== Proteins of the unlesioned adult mouse corpus callosum (1 to 262 of 5769) ==

The corpus callosum is the largest white-matter tract in the brain, made up mostly of myelinated axons that connect the two hemispheres, together with oligodendrocytes, astrocytes and microglia. These samples are uninjured control tissue from a study of myelin repair after focal demyelination. In that model, a toxin injected into the corpus callosum strips myelin, and regeneration then depends partly on how astrocytes support the new oligodendrocytes.

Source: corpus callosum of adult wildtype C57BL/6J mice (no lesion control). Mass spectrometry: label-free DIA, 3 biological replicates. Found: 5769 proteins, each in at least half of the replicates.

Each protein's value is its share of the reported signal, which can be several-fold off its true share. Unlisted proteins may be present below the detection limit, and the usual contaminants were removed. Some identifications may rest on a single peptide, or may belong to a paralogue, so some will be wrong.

Tubb4b, Tubulin beta-4B chain  5.3%
Tuba1a, Tubulin alpha-1A chain  5.2%
Atp5f1b, ATP synthase F(1) complex catalytic subunit beta, mitochondrial  2.1%
Dpysl2, Dihydropyrimidinase-related protein 2  1.7%
Mbp, Myelin basic protein  1.5%
Ckb, Creatine kinase B-type  1.5%
Plp1, Myelin proteolipid protein  1.5%
Gapdh, Glyceraldehyde-3-phosphate dehydrogenase  1.4%
Tubb2a, Tubulin beta-2A chain  1.3%
Atp1a1, Sodium/potassium-transporting ATPase subunit alpha-1  1.3%
Atp5f1a, ATP synthase F(1) complex subunit alpha, mitochondrial  1.1%
Actb, Actin, cytoplasmic 1  1.1%
Cltc, Clathrin heavy chain 1  1%
Pkm, Pyruvate kinase PKM  1%
Eno1, Alpha-enolase  0.98%
Mdh2, Malate dehydrogenase, mitochondrial  0.94%
Tuba4a, Tubulin alpha-4A chain  0.88%
Cnp, 2',3'-cyclic-nucleotide 3'-phosphodiesterase  0.85%
Sptan1, Spectrin alpha chain, non-erythrocytic 1  0.82%
Atp1a3, Sodium/potassium-transporting ATPase subunit alpha-3  0.8%
Hspa8, Heat shock cognate 71 kDa protein  0.79%
Slc25a5, ADP/ATP translocase 2  0.69%
Stxbp1, Syntaxin-binding protein 1  0.66%
Slc25a4, ADP/ATP translocase 1  0.61%
Dnm1, Dynamin-1  0.6%
Ppia, Peptidyl-prolyl cis-trans isomerase A  0.6%
Aco2, Aconitate hydratase, mitochondrial  0.57%
Tubb6, Tubulin beta-6 chain  0.56%
Aldoa, Fructose-bisphosphate aldolase A  0.54%
Sptbn1, Spectrin beta chain, non-erythrocytic 1  0.51%
Camk2a, Calcium/calmodulin-dependent protein kinase type II subunit alpha  0.51%
Nsf, Vesicle-fusing ATPase  0.5%
Got2, Aspartate aminotransferase, mitochondrial  0.48%
Eno2, Gamma-enolase  0.47%
Hk1, Hexokinase-1  0.47%
Mdh1, Malate dehydrogenase, cytoplasmic  0.47%
Atp1b1, Sodium/potassium-transporting ATPase subunit beta-1  0.47%
Tpi1, Triosephosphate isomerase  0.45%
Syn1, Synapsin-1  0.44%
Ywhab, 14-3-3 protein beta/alpha  0.43%
Syn2, Synapsin-2  0.41%
Tubb4a, Tubulin beta-4A chain  0.4%
Atp6v1a, V-type proton ATPase catalytic subunit A  0.4%
Ldhb, L-lactate dehydrogenase B chain  0.4%
Pgk1, Phosphoglycerate kinase 1  0.39%
Atp6v1b2, V-type proton ATPase subunit B, brain isoform  0.38%
Ywhaz, 14-3-3 protein zeta/delta  0.37%
Dync1h1, Cytoplasmic dynein 1 heavy chain 1  0.35%
Got1, Aspartate aminotransferase, cytoplasmic  0.35%
Vdac1, Non-selective voltage-gated ion channel VDAC1  0.34%
Gnao1, Guanine nucleotide-binding protein G(o) subunit alpha  0.33%
Ina, Alpha-internexin  0.32%
Gpi, Glucose-6-phosphate isomerase  0.29%
Camk2d, Calcium/calmodulin-dependent protein kinase type II subunit delta  0.28%
Syt1, Synaptotagmin-1  0.28%
Aldoc, Fructose-bisphosphate aldolase C  0.27%
Pgam1, Phosphoglycerate mutase 1  0.27%
Arf3, ADP-ribosylation factor 3  0.27%
Nefl, Neurofilament light polypeptide  0.26%
Slc25a3, Solute carrier family 25 member 3  0.26%
Cfl1, Cofilin-1  0.26%
Gdi1, Rab GDP dissociation inhibitor alpha  0.26%
Ckmt1, Creatine kinase U-type, mitochondrial  0.25%
Prdx5, Peroxiredoxin-5, mitochondrial  0.24%
Cs, Citrate synthase, mitochondrial  0.24%
Hsp90ab1, Heat shock protein HSP 90-beta  0.24%
H4c1, Histone H4  0.24%
Tubb5, Tubulin beta-5 chain  0.24%
H2ac4/H2ac6/H2ac7/…, Histone H2A type 1-B  0.24%
H2bc7/H2bc3/Hist1h2bp, Histone H2B type 1-F/J/L  0.24%
Actg1, Actin, cytoplasmic 2  0.23%
Ppp3ca, Protein phosphatase 3 catalytic subunit alpha  0.23%
Glul, Glutamine synthetase  0.23%
Mtco2, Cytochrome c oxidase subunit 2  0.22%
Eef1a2, Elongation factor 1-alpha 2  0.22%
Snap25, Synaptosomal-associated protein 25  0.22%
Ap2a1, AP-2 complex subunit alpha-1  0.22%
Slc1a2, Excitatory amino acid transporter 2  0.21%
Map1a, Microtubule-associated protein 1A  0.21%
Pebp1, Phosphatidylethanolamine-binding protein 1  0.21%
Gdi2, Rab GDP dissociation inhibitor beta  0.21%
Ncdn, Neurochondrin  0.21%
Sptbn2, Spectrin beta chain  0.21%
Camk2b, Calcium/calmodulin-dependent protein kinase type II subunit beta  0.2%
Rps27a, Ubiquitin-ribosomal protein eS31 fusion protein  0.2%
Atp6v0a1, V-type proton ATPase 116 kDa subunit a 1  0.2%
Tubb3, Tubulin beta-3 chain  0.2%
Thy1, Thy-1 membrane glycoprotein  0.2%
Glud1, Glutamate dehydrogenase 1, mitochondrial  0.19%
Hspd1, 60 kDa heat shock protein, mitochondrial  0.19%
Hsp90aa1, Heat shock protein HSP 90-alpha  0.19%
Tnr, Tenascin-R  0.19%
Slc25a12, Electrogenic aspartate/glutamate antiporter SLC25A12, mitochondrial  0.19%
Uba1, Ubiquitin-like modifier-activating enzyme 1  0.18%
Ldha, L-lactate dehydrogenase A chain  0.18%
Uqcrc2, Cytochrome b-c1 complex subunit 2, mitochondrial  0.18%
Nefm, Neurofilament medium polypeptide  0.18%
Atp1a2, Sodium/potassium-transporting ATPase subunit alpha-2  0.18%
Uqcrc1, Cytochrome b-c1 complex subunit 1, mitochondrial  0.18%
Hbb-b1, Hemoglobin subunit beta-1  0.18%
Vdac2, Non-selective voltage-gated ion channel VDAC2  0.17%
Cntn1, Contactin-1  0.17%
Gnb1, Guanine nucleotide-binding protein G(I)/G(S)/G(T) subunit beta-1  0.17%
Atp5po, ATP synthase peripheral stalk subunit OSCP, mitochondrial  0.17%
Idh3a, Isocitrate dehydrogenase [NAD] subunit alpha, mitochondrial  0.17%
Stx1b, Syntaxin-1B  0.17%
Atp5mf, ATP synthase F(0) complex subunit f, mitochondrial  0.17%
Crmp1, Dihydropyrimidinase-related protein 1  0.17%
Abat, 4-aminobutyrate aminotransferase, mitochondrial  0.17%
Ap2b1, AP-2 complex subunit beta  0.17%
Pdhb, Pyruvate dehydrogenase E1 component subunit beta, mitochondrial  0.17%
Vcp, Transitional endoplasmic reticulum ATPase  0.17%
Slc1a3, Excitatory amino acid transporter 1  0.17%
Ppp2r1a, Serine/threonine-protein phosphatase 2A 65 kDa regulatory subunit A alpha isoform  0.16%
Actbl2, Beta-actin-like protein 2  0.16%
Atp2b1, Plasma membrane calcium-transporting ATPase 1  0.16%
Map2, Microtubule-associated protein 2  0.16%
Ywhae, 14-3-3 protein epsilon  0.16%
Pdha1, Pyruvate dehydrogenase E1 component subunit alpha, somatic form, mitochondrial  0.16%
Ank2, Ankyrin-2  0.15%
Pfkm, ATP-dependent 6-phosphofructokinase, muscle type  0.15%
Mog, Myelin-oligodendrocyte glycoprotein  0.15%
Ndufs1, NADH-ubiquinone oxidoreductase 75 kDa subunit, mitochondrial  0.14%
Dlat, Dihydrolipoyllysine-residue acetyltransferase component of pyruvate dehydrogenase complex, mitochondrial  0.14%
Cycs, Cytochrome c, somatic  0.14%
Sirt2, NAD-dependent protein deacetylase sirtuin-2  0.14%
Prdx6, Peroxiredoxin-6  0.14%
Gstm1, Glutathione S-transferase Mu 1  0.14%
Basp1, Brain acid soluble protein 1  0.14%
Ap1b1, AP-1 complex subunit beta-1  0.13%
Ap2a2, AP-2 complex subunit alpha-2  0.13%
Slc25a11, Mitochondrial 2-oxoglutarate/malate carrier protein  0.13%
Sod1, Superoxide dismutase [Cu-Zn]  0.12%
Ncam1, Neural cell adhesion molecule 1  0.12%
Map1b, Microtubule-associated protein 1B  0.12%
Pygb, Glycogen phosphorylase, brain form  0.12%
Dld, Dihydrolipoyl dehydrogenase, mitochondrial  0.12%
Ogdh, 2-oxoglutarate dehydrogenase complex component E1  0.12%
Pfn1, Profilin-1  0.11%
Atp5f1c, ATP synthase F(1) complex subunit gamma, mitochondrial  0.11%
Sh3gl2, Endophilin-A1  0.11%
Snca, Alpha-synuclein  0.11%
Plec, Plectin  0.11%
Cox4i1, Cytochrome c oxidase subunit 4 isoform 1, mitochondrial  0.11%
Map6, Microtubule-associated protein 6  0.11%
Synj1, Synaptojanin-1  0.11%
Atp6v1e1, V-type proton ATPase subunit E 1  0.11%
Cand1, Cullin-associated NEDD8-dissociated protein 1  0.11%
Ap2m1, AP-2 complex subunit mu  0.1%
Tuba1c, Tubulin alpha-1C chain  0.1%
Gpd2, Glycerol-3-phosphate dehydrogenase, mitochondrial  0.1%
Gstp1, Glutathione S-transferase P 1  0.1%
Tkt, Transketolase  0.1%
Ca2, Carbonic anhydrase 2  0.1%
Eef2, Elongation factor 2  0.098%
Sfxn3, Sideroflexin-3  0.096%
Nme2, Nucleoside diphosphate kinase B  0.096%
Gfap, Glial fibrillary acidic protein  0.095%
Npepps, Puromycin-sensitive aminopeptidase  0.094%
Sdha, Succinate dehydrogenase [ubiquinone] flavoprotein subunit, mitochondrial  0.094%
Ndrg2, Protein NDRG2  0.093%
Ndufs2, NADH dehydrogenase [ubiquinone] iron-sulfur protein 2, mitochondrial  0.093%
Prdx2, Peroxiredoxin-2  0.092%
Syp, Synaptophysin  0.091%
Vsnl1, Visinin-like protein 1  0.09%
Sncb, Beta-synuclein  0.09%
Uchl1, Ubiquitin carboxyl-terminal hydrolase isozyme L1  0.09%
Idh3b, Isocitrate dehydrogenase  0.089%
Acot7, Cytosolic acyl coenzyme A thioester hydrolase  0.089%
Atp2a2, Sarcoplasmic/endoplasmic reticulum calcium ATPase 2  0.089%
Ndufa9, NADH dehydrogenase [ubiquinone] 1 alpha subcomplex subunit 9, mitochondrial  0.089%
Rtn1, Reticulon-1  0.088%
Ywhag, 14-3-3 protein gamma  0.087%
Fh, Fumarate hydratase, mitochondrial  0.087%
Dnm1l, Dynamin-1-like protein  0.087%
Atp5mg, ATP synthase F(0) complex subunit g, mitochondrial  0.087%
Hspa12a, Heat shock 70 kDa protein 12A  0.087%
Mag, Myelin-associated glycoprotein  0.087%
Mif, Macrophage migration inhibitory factor  0.087%
Syt5, Synaptotagmin-5  0.086%
Mapt, Microtubule-associated protein tau  0.085%
Slc12a5, Solute carrier family 12 member 5  0.085%
Fasn, Fatty acid synthase  0.085%
Hspe1, 10 kDa heat shock protein, mitochondrial  0.083%
Ndufs3, NADH dehydrogenase [ubiquinone] iron-sulfur protein 3, mitochondrial  0.083%
Atp6v1h, V-type proton ATPase subunit H  0.083%
Prdx1, Peroxiredoxin-1  0.083%
Arhgdia, Rho GDP-dissociation inhibitor 1  0.083%
Snap91, Clathrin coat assembly protein AP180  0.082%
Myo5a, Unconventional myosin-Va  0.081%
Hba, Hemoglobin subunit alpha  0.08%
Acat1, Acetyl-CoA acetyltransferase, mitochondrial  0.078%
Eef1a1, Elongation factor 1-alpha 1  0.077%
Hspa4, Heat shock 70 kDa protein 4  0.077%
Atp6v1c1, V-type proton ATPase subunit C 1  0.076%
Dmxl2, DmX-like protein 2  0.076%
Gda, Guanine deaminase  0.075%
Hspa9, Stress-70 protein, mitochondrial  0.074%
Syngap1, Ras/Rap GTPase-activating protein SynGAP  0.074%
Hpca, Neuron-specific calcium-binding protein hippocalcin  0.073%
Atp5pd, ATP synthase peripheral stalk subunit d, mitochondrial  0.073%
Rab3a, Ras-related protein Rab-3A  0.072%
Vdac3, Non-selective voltage-gated ion channel VDAC3  0.071%
Cadps, Calcium-dependent secretion activator 1  0.071%
Amph, Amphiphysin  0.07%
Nptn, Neuroplastin  0.07%
Atp2b2, Plasma membrane calcium-transporting ATPase 2  0.07%
Slc25a22, Mitochondrial glutamate carrier 1  0.069%
Prkcg, Protein kinase C gamma type  0.069%
Ndufa13, NADH dehydrogenase [ubiquinone] 1 alpha subcomplex subunit 13  0.068%
Pacsin1, Protein kinase C and casein kinase substrate in neurons protein 1  0.068%
Cyc1, Cytochrome c1, heme protein, mitochondrial  0.067%
Nme1, Nucleoside diphosphate kinase A  0.067%
Ppp2cb, Serine/threonine-protein phosphatase 2A catalytic subunit beta isoform  0.067%
Fkbp1a, Peptidyl-prolyl cis-trans isomerase FKBP1A  0.067%
Nfasc, Neurofascin  0.067%
Actn4, Alpha-actinin-4  0.067%
Epb41l3, Band 4.1-like protein 3  0.067%
Cox6c, Cytochrome c oxidase subunit 6C  0.066%
Gpm6a, Neuronal membrane glycoprotein M6-a  0.066%
Nckap1, Nck-associated protein 1  0.066%
Ahcyl1, S-adenosylhomocysteine hydrolase-like protein 1  0.066%
Rab2a, Ras-related protein Rab-2A  0.066%
Copb1, Coatomer subunit beta  0.065%
Tppp, Tubulin polymerization-promoting protein  0.065%
Sucla2, Succinate--CoA ligase [ADP-forming] subunit beta, mitochondrial  0.065%
Ywhaq, 14-3-3 protein theta  0.065%
Phb2, Prohibitin-2  0.065%
Dpysl3, Dihydropyrimidinase-related protein 3  0.064%
Cplx2, Complexin-2  0.064%
Gnb2, Guanine nucleotide-binding protein G(I)/G(S)/G(T) subunit beta-2  0.064%
Immt, MICOS complex subunit Mic60  0.064%
Ndufv1, NADH dehydrogenase [ubiquinone] flavoprotein 1, mitochondrial  0.063%
Gls, Glutaminase kidney isoform, mitochondrial  0.063%
Rap1gds1, Rap1 GTPase-GDP dissociation stimulator 1  0.063%
Anxa6, Annexin A6  0.063%
Gnai2, Guanine nucleotide-binding protein G(i) subunit alpha-2  0.063%
Pygm, Glycogen phosphorylase, muscle form  0.063%
Plcb1, 1-phosphatidylinositol 4,5-bisphosphate phosphodiesterase beta-1  0.062%
Uqcrfs1, Cytochrome b-c1 complex subunit Rieske, mitochondrial  0.062%
Myh10, Myosin-10  0.062%
Mgll, Monoglyceride lipase  0.061%
Rab7a, Ras-related protein Rab-7a  0.061%
Bin1, Myc box-dependent-interacting protein 1  0.061%
Ppp1cc, Serine/threonine-protein phosphatase PP1-gamma catalytic subunit  0.061%
Vim, Vimentin  0.06%
Qdpr, Dihydropteridine reductase  0.06%
Pfn2, Profilin-2  0.06%
Arpc2, Actin-related protein 2/3 complex subunit 2  0.06%
Hsph1, Heat shock protein 105 kDa  0.059%
Hspa5, Endoplasmic reticulum chaperone BiP  0.059%
Camkv, CaM kinase-like vesicle-associated protein  0.059%
Actr3, Actin-related protein 3  0.059%
Napa, Alpha-soluble NSF attachment protein  0.058%
Pdia3, Protein disulfide-isomerase A3  0.058%
Pfkl, ATP-dependent 6-phosphofructokinase, liver type  0.057%
Sod2, Superoxide dismutase [Mn], mitochondrial  0.057%
Usp5, Ubiquitin carboxyl-terminal hydrolase 5  0.057%
Pfkp, ATP-dependent 6-phosphofructokinase, platelet type  0.057%
Crym, Ketimine reductase mu-crystallin  0.057%
Cyfip1, Cytoplasmic FMR1-interacting protein 1  0.057%
Suclg1, Succinate--CoA ligase [ADP/GDP-forming] subunit alpha, mitochondrial  0.056%

Myelin structural proteins (myelin basic protein, proteolipid protein and CNPase) rank close to the top, alongside tubulins, Na+/K+-ATPase and enzymes of glycolysis and mitochondrial energy metabolism. Synaptic proteins such as synapsin-1 and -2 and CaMKII alpha are also abundant. White matter itself contains few synapses, so these likely come at least partly from neighbouring grey matter taken with the tissue.